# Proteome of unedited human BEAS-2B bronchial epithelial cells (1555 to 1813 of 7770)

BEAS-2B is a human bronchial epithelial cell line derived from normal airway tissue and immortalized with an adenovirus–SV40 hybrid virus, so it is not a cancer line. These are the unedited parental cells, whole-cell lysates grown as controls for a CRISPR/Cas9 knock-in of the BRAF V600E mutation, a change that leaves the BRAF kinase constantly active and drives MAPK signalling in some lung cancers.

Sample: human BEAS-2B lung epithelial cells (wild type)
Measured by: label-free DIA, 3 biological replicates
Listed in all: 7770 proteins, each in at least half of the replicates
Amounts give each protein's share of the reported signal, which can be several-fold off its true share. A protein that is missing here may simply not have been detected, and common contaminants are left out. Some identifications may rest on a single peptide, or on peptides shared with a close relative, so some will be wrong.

GFUS (GDP-L-fucose synthase): 92 ppm; RBM10 (RNA-binding protein 10): 92 ppm; DDX42 (ATP-dependent RNA helicase DDX42): 92 ppm; GBE1 (1,4-alpha-glucan-branching enzyme): 92 ppm; TOR1AIP1 (Torsin-1A-interacting protein 1): 92 ppm; CYBRD1 (Plasma membrane ascorbate-dependent reductase CYBRD1): 92 ppm; FSTL1 (Follistatin-related protein 1): 92 ppm; TMEM33 (Transmembrane protein 33): 92 ppm; ENO2 (Gamma-enolase): 91 ppm; NCSTN (Nicastrin): 91 ppm; PALM2AKAP2 (PALM2-AKAP2 fusion protein): 91 ppm.
TIMM23 (Mitochondrial import inner membrane translocase subunit Tim23): 91 ppm; SCAMP4 (Secretory carrier-associated membrane protein 4): 91 ppm; XPO5 (Exportin-5): 91 ppm; MRPS22 (Small ribosomal subunit protein mS22): 91 ppm; PBK (Lymphokine-activated killer T-cell-originated protein kinase): 91 ppm; AFG3L2 (Mitochondrial inner membrane m-AAA protease component AFG3L2): 91 ppm; EXOSC9 (Exosome complex component RRP45): 91 ppm; NUP98 (Nuclear pore complex protein Nup98-Nup96): 91 ppm; TJP1 (Tight junction protein 1): 91 ppm; ISG15 (Ubiquitin-like protein ISG15): 90 ppm; PNISR (Arginine/serine-rich protein PNISR): 90 ppm.
PITPNA (Phosphatidylinositol transfer protein alpha isoform): 90 ppm; FOXRED1 (FAD-dependent oxidoreductase domain-containing protein 1): 90 ppm; HMGCS1 (Hydroxymethylglutaryl-CoA synthase, cytoplasmic): 90 ppm; ACAD9 (Complex I assembly factor ACAD9, mitochondrial): 90 ppm; EDC4 (Enhancer of mRNA-decapping protein 4): 90 ppm; PPA2 (Inorganic pyrophosphatase 2, mitochondrial): 90 ppm; NAT10 (RNA cytidine acetyltransferase): 90 ppm; PMPCB (Mitochondrial-processing peptidase subunit beta): 90 ppm; CLTA (Clathrin light chain A): 90 ppm; FHL1 (Four and a half LIM domains protein 1): 90 ppm; DYNC1LI2 (Cytoplasmic dynein 1 light intermediate chain 2): 90 ppm.
ERC1 (ELKS/Rab6-interacting/CAST family member 1): 90 ppm; KIF2C (Kinesin-like protein KIF2C): 90 ppm; MAP1LC3B2/MAP1LC3B (Microtubule-associated protein 1 light chain 3 beta 2): 90 ppm; ZFYVE19 (Abscission/NoCut checkpoint regulator): 90 ppm; BPNT1 (3'(2'),5'-bisphosphate nucleotidase 1): 90 ppm; FLII (Protein flightless-1 homolog): 90 ppm; CAB39 (Calcium-binding protein 39): 90 ppm; VMA21 (Vacuolar ATPase assembly integral membrane protein VMA21): 90 ppm; RABGGTB (Geranylgeranyl transferase type-2 subunit beta): 90 ppm; NOP2 (28S rRNA (cytosine(4447)-C(5))-methyltransferase): 90 ppm; VPS4B (Vacuolar protein sorting-associated protein 4B): 89 ppm.
ADD1 (Alpha-adducin): 89 ppm; COPS5 (COP9 signalosome complex subunit 5): 89 ppm; GFM2 (Ribosome-releasing factor 2, mitochondrial): 89 ppm; CTSA (Lysosomal protective protein): 89 ppm; MAP7D1 (MAP7 domain-containing protein 1): 89 ppm; KIF2A (Kinesin-like protein KIF2A): 89 ppm; LNPEP (Leucyl-cystinyl aminopeptidase): 88 ppm; LRRFIP1 (Leucine-rich repeat flightless-interacting protein 1): 88 ppm; COMT (Catechol O-methyltransferase): 88 ppm; DFFA (DNA fragmentation factor subunit alpha): 88 ppm; ACOT1 (Acyl-coenzyme A thioesterase 1): 88 ppm.
MRTO4 (mRNA turnover protein 4 homolog): 88 ppm; NUP50 (Nuclear pore complex protein Nup50): 88 ppm; NUBP2 (Cytosolic Fe-S cluster assembly factor NUBP2): 88 ppm; SNAP23 (Synaptosomal-associated protein 23): 88 ppm; FAM3C (Protein FAM3C): 88 ppm; GSTM1 (Glutathione S-transferase Mu 1): 88 ppm; UBTF (Nucleolar transcription factor 1): 88 ppm; FAM114A1 (Protein NOXP20): 88 ppm; IGF2BP1 (Insulin-like growth factor 2 mRNA-binding protein 1): 88 ppm; SNRPF (Small nuclear ribonucleoprotein F): 88 ppm; SUPT5H (Transcription elongation factor SPT5): 88 ppm.
LXN (Latexin): 88 ppm; IFI35 (Interferon-induced 35 kDa protein): 88 ppm; CISD2 (CDGSH iron-sulfur domain-containing protein 2): 88 ppm; NAA10 (N-alpha-acetyltransferase 10): 88 ppm; PLAA (Phospholipase A-2-activating protein): 88 ppm; PSMG1 (Proteasome assembly chaperone 1): 88 ppm; DAP3 (Small ribosomal subunit protein mS29): 88 ppm; RTF1 (RNA polymerase-associated protein RTF1 homolog): 87 ppm; FAM162A (Protein FAM162A): 87 ppm; POLDIP3 (Polymerase delta-interacting protein 3): 87 ppm; SLFN11 (Schlafen family member 11): 87 ppm.
SEC24A (Protein transport protein Sec24A): 87 ppm; NDUFB3 (NADH dehydrogenase [ubiquinone] 1 beta subcomplex subunit 3): 87 ppm; NSUN2 (RNA cytosine C(5)-methyltransferase NSUN2): 87 ppm; TAP2 (Antigen peptide transporter 2): 87 ppm; MTDH (Protein LYRIC): 87 ppm; KLC2 (Kinesin light chain 2): 87 ppm; PRRC2C (Protein PRRC2C): 87 ppm; TPMT (Thiopurine S-methyltransferase): 87 ppm; ACACA (Acetyl-CoA carboxylase 1): 87 ppm; ATG3 (Ubiquitin-like-conjugating enzyme ATG3): 87 ppm; NT5E (5'-nucleotidase): 87 ppm.
MRC2 (C-type mannose receptor 2): 87 ppm; SRRM1 (Serine/arginine repetitive matrix protein 1): 87 ppm; DPM3 (Dolichol-phosphate mannosyltransferase subunit 3): 87 ppm; SLC4A1AP (Kanadaptin): 87 ppm; TAB1 (TGF-beta-activated kinase 1 and MAP3K7-binding protein 1): 87 ppm; VKORC1L1 (Vitamin K epoxide reductase complex subunit 1-like protein 1): 87 ppm; RELA (Transcription factor p65): 87 ppm; ALDH16A1 (Aldehyde dehydrogenase family 16 member A1): 87 ppm; MRPS26 (Small ribosomal subunit protein mS26): 87 ppm; PDXK (Pyridoxal kinase): 87 ppm; MED23 (Mediator of RNA polymerase II transcription subunit 23): 87 ppm.
AP1G1 (AP-1 complex subunit gamma-1): 86 ppm; BID (BH3-interacting domain death agonist): 86 ppm; EIF6 (Eukaryotic translation initiation factor 6): 86 ppm; SYNGR2 (Synaptogyrin-2): 86 ppm; TRMT10C (tRNA methyltransferase 10 homolog C): 86 ppm; NNT (NAD(P) transhydrogenase, mitochondrial): 86 ppm; WBP11 (WW domain-binding protein 11): 86 ppm; IGF2BP3 (Insulin-like growth factor 2 mRNA-binding protein 3): 86 ppm; DNAJA3 (DnaJ homolog subfamily A member 3, mitochondrial): 86 ppm; HNRNPH2 (Heterogeneous nuclear ribonucleoprotein H2): 86 ppm; SMARCA1 (SWI/SNF-related matrix-associated actin-dependent regulator of chromatin subfamily A member 1): 86 ppm.
KANK2 (KN motif and ankyrin repeat domain-containing protein 2): 86 ppm; PSPH (Phosphoserine phosphatase): 86 ppm; XPO7 (Exportin-7): 86 ppm; ME2 (NAD-dependent malic enzyme, mitochondrial): 86 ppm; COPS7A (COP9 signalosome complex subunit 7a): 86 ppm; AP1B1 (AP-1 complex subunit beta-1): 86 ppm; SUN2 (SUN domain-containing protein 2): 86 ppm; NDUFS7 (NADH dehydrogenase [ubiquinone] iron-sulfur protein 7, mitochondrial): 85 ppm; PRKCD (Protein kinase C delta type): 85 ppm; NUP35 (Nucleoporin NUP35): 85 ppm; ARL1 (ADP-ribosylation factor-like protein 1): 85 ppm.
KYAT3 (Kynurenine--oxoglutarate transaminase 3): 85 ppm; RNF181 (E3 ubiquitin-protein ligase RNF181): 85 ppm; EXOSC2 (Exosome complex component RRP4): 85 ppm; HBS1L (HBS1-like protein): 85 ppm; MRPL45 (Large ribosomal subunit protein mL45): 85 ppm; RBM39 (RNA-binding protein 39): 85 ppm; SLC44A2 (Choline transporter-like protein 2): 85 ppm; GTPBP4 (GTP-binding protein 4): 85 ppm; NIF3L1 (NIF3-like protein 1): 85 ppm; CYTH3 (Cytohesin-3): 85 ppm; CASP8 (Caspase-8): 85 ppm.
PTRHD1 (Putative peptidyl-tRNA hydrolase PTRHD1): 85 ppm; COMMD9 (COMM domain-containing protein 9): 85 ppm; AP3M1 (AP-3 complex subunit mu-1): 85 ppm; MT-CYB (Cytochrome b): 84 ppm; TOM1 (Target of Myb1 membrane trafficking protein): 84 ppm; DARS2 (Aspartate--tRNA ligase, mitochondrial): 84 ppm; STXBP3 (Syntaxin-binding protein 3): 84 ppm; HDGFL2 (Hepatoma-derived growth factor-related protein 2): 84 ppm; UBP1 (Upstream-binding protein 1): 84 ppm; CSDE1 (Cold shock domain-containing protein E1): 84 ppm; XRCC1 (DNA repair protein XRCC1): 84 ppm.
DPYSL3 (Dihydropyrimidinase-related protein 3): 84 ppm; GAR1 (H/ACA ribonucleoprotein complex subunit 1): 84 ppm; OPTN (Optineurin): 84 ppm; KLC1 (Kinesin light chain 1): 84 ppm; BRIX1 (Ribosome biogenesis protein BRX1 homolog): 84 ppm; ERCC6L (DNA excision repair protein ERCC-6-like): 84 ppm; PYCARD (Apoptosis-associated speck-like protein containing a CARD): 84 ppm; CNTNAP1 (Contactin-associated protein 1): 84 ppm; PELO (Protein pelota homolog): 84 ppm; NOB1 (RNA-binding protein NOB1): 84 ppm; PHPT1 (14 kDa phosphohistidine phosphatase): 83 ppm.
OCIAD2 (OCIA domain-containing protein 2): 83 ppm; GIGYF2 (GRB10-interacting GYF protein 2): 83 ppm; DSG2 (Desmoglein-2): 83 ppm; NHLRC2 (NHL repeat-containing protein 2): 83 ppm; AKR7A2 (Aflatoxin B1 aldehyde reductase member 2): 83 ppm; EMG1 (Ribosomal RNA small subunit methyltransferase NEP1): 83 ppm; IGF2BP2 (Insulin-like growth factor 2 mRNA-binding protein 2): 83 ppm; RIC8A (Chaperone Ric-8A): 83 ppm; RAP2B (Ras-related protein Rap-2b): 83 ppm; PRPS2 (Ribose-phosphate pyrophosphokinase 2): 83 ppm; TPD52 (Tumor protein D52): 83 ppm.
ARHGEF1 (Rho guanine nucleotide exchange factor 1): 83 ppm; PSMB4 (Proteasome subunit beta type-4): 83 ppm; EIF2AK2 (Interferon-induced, double-stranded RNA-activated protein kinase): 83 ppm; SNAP29 (Synaptosomal-associated protein 29): 83 ppm; CASP7 (Caspase-7): 83 ppm; UBE2V1 (Ubiquitin-conjugating enzyme E2 variant 1): 82 ppm; PPP1R12A (Protein phosphatase 1 regulatory subunit 12A): 82 ppm; CYB5B (Cytochrome b5 type B): 82 ppm; MAPK3 (Mitogen-activated protein kinase 3): 82 ppm; SSR4 (Translocon-associated protein subunit delta): 82 ppm; RPS6KB1 (Ribosomal protein S6 kinase beta-1): 82 ppm.
BABAM2 (BRISC and BRCA1-A complex member 2): 82 ppm; NFU1 (NFU1 iron-sulfur cluster scaffold homolog, mitochondrial): 82 ppm; HSPA4L (Heat shock 70 kDa protein 4L): 82 ppm; GBF1 (Golgi-specific brefeldin A-resistance guanine nucleotide exchange factor 1): 82 ppm; FKBP14 (Peptidyl-prolyl cis-trans isomerase FKBP14): 82 ppm; DRG2 (Developmentally-regulated GTP-binding protein 2): 82 ppm; NHP2 (H/ACA ribonucleoprotein complex subunit 2): 82 ppm; RCL1 (RNA 3'-terminal phosphate cyclase-like protein): 82 ppm; MS4A14 (Membrane-spanning 4-domains subfamily A member 14): 82 ppm; CTNNA2 (Catenin alpha-2): 82 ppm; FDFT1 (Squalene synthase): 81 ppm.
PPIC (Peptidyl-prolyl cis-trans isomerase C): 81 ppm; SRSF6 (Serine/arginine-rich splicing factor 6): 81 ppm; BRK1 (Protein BRICK1): 81 ppm; DDX47 (Probable ATP-dependent RNA helicase DDX47): 81 ppm; POR (NADPH--cytochrome P450 reductase): 81 ppm; IST1 (IST1 homolog): 81 ppm; SNX17 (Sorting nexin-17): 81 ppm; SCRN2 (Secernin-2): 81 ppm; FN3KRP (Ketosamine-3-kinase): 81 ppm; STK10 (Serine/threonine-protein kinase 10): 81 ppm; LMAN2L (VIP36-like protein): 81 ppm.
CUL3 (Cullin-3): 81 ppm; AGFG1 (Arf-GAP domain and FG repeat-containing protein 1): 81 ppm; ATP6V1C1 (V-type proton ATPase subunit C 1): 81 ppm; ATP6AP1 (V-type proton ATPase subunit S1): 81 ppm; SMCHD1 (Structural maintenance of chromosomes flexible hinge domain-containing protein 1): 81 ppm; MRPS28 (Small ribosomal subunit protein bS1m): 81 ppm; DDX27 (Probable ATP-dependent RNA helicase DDX27): 80 ppm; RBPMS (RNA-binding protein with multiple splicing): 80 ppm; PRPSAP2 (Phosphoribosyl pyrophosphate synthase-associated protein 2): 80 ppm; MRPS27 (Small ribosomal subunit protein mS27): 80 ppm; PYGO2 (Pygopus homolog 2): 80 ppm.
TRIM26 (Tripartite motif-containing protein 26): 80 ppm; UTRN (Utrophin): 80 ppm; DHX30 (ATP-dependent RNA helicase DHX30): 80 ppm; SRPRB (Signal recognition particle receptor subunit beta): 80 ppm; OGA (Protein O-GlcNAcase): 80 ppm; NT5C (5'(3')-deoxyribonucleotidase, cytosolic type): 80 ppm; AGPAT2 (1-acyl-sn-glycerol-3-phosphate acyltransferase beta): 80 ppm; SNRPB2 (U2 small nuclear ribonucleoprotein B''): 80 ppm; POLD1 (DNA polymerase delta catalytic subunit): 79 ppm; SLC30A1 (Proton-coupled zinc antiporter SLC30A1): 79 ppm; DIAPH3 (Protein diaphanous homolog 3): 79 ppm.
TMED4 (Transmembrane emp24 domain-containing protein 4): 79 ppm; SON (Protein SON): 79 ppm; LCMT1 (Leucine carboxyl methyltransferase 1): 79 ppm; CCDC124 (Coiled-coil domain-containing protein 124): 79 ppm; NFKB2 (Nuclear factor NF-kappa-B p100 subunit): 79 ppm; STX7 (Syntaxin-7): 79 ppm; TPP1 (Tripeptidyl-peptidase 1): 78 ppm; DLD (Dihydrolipoyl dehydrogenase, mitochondrial): 78 ppm; PHAX (Phosphorylated adapter RNA export protein): 78 ppm; HEXIM1 (Protein HEXIM1): 78 ppm; PAIP1 (Polyadenylate-binding protein-interacting protein 1): 78 ppm.
NRDC (Nardilysin): 78 ppm; PMVK (Phosphomevalonate kinase): 78 ppm; BOP1 (Ribosome biogenesis protein BOP1): 78 ppm; SACM1L (Phosphatidylinositol-3-phosphatase SAC1): 78 ppm; SERPINE1 (Plasminogen activator inhibitor 1): 78 ppm; HIP1 (Huntingtin-interacting protein 1): 78 ppm; TACC1 (Transforming acidic coiled-coil-containing protein 1): 78 ppm; STX5 (Syntaxin-5): 78 ppm; TOMM70 (Mitochondrial import receptor subunit TOM70): 78 ppm; ITCH (E3 ubiquitin-protein ligase Itchy homolog): 78 ppm; ASAH1 (Acid ceramidase): 78 ppm.
LSM4 (U6 snRNA-associated Sm-like protein LSm4): 78 ppm; ARHGEF7 (Rho guanine nucleotide exchange factor 7): 78 ppm; SLC35B2 (Adenosine 3'-phospho 5'-phosphosulfate transporter 1): 78 ppm; DNAJB2 (DnaJ homolog subfamily B member 2): 77 ppm; EXOSC6 (Exosome complex component MTR3): 77 ppm; LAS1L (Ribosomal biogenesis protein LAS1L): 77 ppm; DNM1 (Dynamin-1): 77 ppm; RAB23 (Ras-related protein Rab-23): 77 ppm; TMED1 (Transmembrane emp24 domain-containing protein 1): 77 ppm; SCPEP1 (Retinoid-inducible serine carboxypeptidase): 77 ppm; UBA3 (NEDD8-activating enzyme E1 catalytic subunit): 77 ppm.
ACP2 (Lysosomal acid phosphatase): 77 ppm; SART1 (U4/U6.U5 tri-snRNP-associated protein 1): 77 ppm; PSMG2 (Proteasome assembly chaperone 2): 77 ppm; EXOSC8 (Exosome complex component RRP43): 77 ppm; CSRP2 (Cysteine and glycine-rich protein 2): 77 ppm; TLN2 (Talin-2): 77 ppm.